## Chlamydomonas reinhardtii CHLRE_17g721650v5 (MEKHLA domain-containing protein)

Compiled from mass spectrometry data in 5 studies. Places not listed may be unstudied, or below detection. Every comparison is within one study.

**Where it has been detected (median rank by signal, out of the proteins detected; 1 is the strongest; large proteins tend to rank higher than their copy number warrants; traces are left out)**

cultured cells — no. 2300 of 5300 (4 studies, 1600 to 4200)

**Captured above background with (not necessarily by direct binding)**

HA-tagged uL5 pull-down (chloramphenicol) vs untagged control pull-down, in anti-HA pull-downs from Chlamydomonas reinhardtii cells: 9.9× (n=3)
HA-tagged uS3 pull-down (chloramphenicol) vs wild-type untagged control pull-down, in anti-HA pull-downs from Chlamydomonas reinhardtii cells: quantified only in uS3 chloramphenicol (n=3)